## Metabolites in medium of human BT-474 breast cancer cells exposed to 2 µM rotenone

The complex I inhibitor rotenone was added at 2 µM, or DMSO alone, to BT-474 human breast carcinoma cells growing in RPMI-1640 with dialysed serum. After 24 h the medium was collected and its metabolites measured by targeted LC-MS/MS.

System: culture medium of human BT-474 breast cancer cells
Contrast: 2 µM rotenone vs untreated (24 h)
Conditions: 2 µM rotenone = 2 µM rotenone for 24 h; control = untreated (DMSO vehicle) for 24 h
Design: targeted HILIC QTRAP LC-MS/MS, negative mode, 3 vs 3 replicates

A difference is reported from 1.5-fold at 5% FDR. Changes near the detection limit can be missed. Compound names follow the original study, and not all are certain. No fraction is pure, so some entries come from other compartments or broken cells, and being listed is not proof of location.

Of 74 compounds tested, 5 were higher and 3 lower in “2 µM rotenone” than in “control”.

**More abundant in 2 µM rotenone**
4-Aminobenzoic acid: 8.4-fold, 3/3 agree
Lactic acid: 3.3-fold, 3/3 agree
Taurine: 2.5-fold, 3/3 agree
Fumaric acid: 2.4-fold, 3/3 agree
Malic acid: 2.2-fold, 3/3 agree

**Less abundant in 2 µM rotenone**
2-Oxoglutaric acid: 2-fold, 3/3 agree
Glucose: 2-fold, 3/3 agree
Uric acid: 1.7-fold, 3/3 agree

The treated medium holds more lactate and less glucose, reflecting a shift to glycolysis once mitochondrial NADH oxidation is blocked. Fumarate and malate are raised while 2-oxoglutarate and uric acid are lower.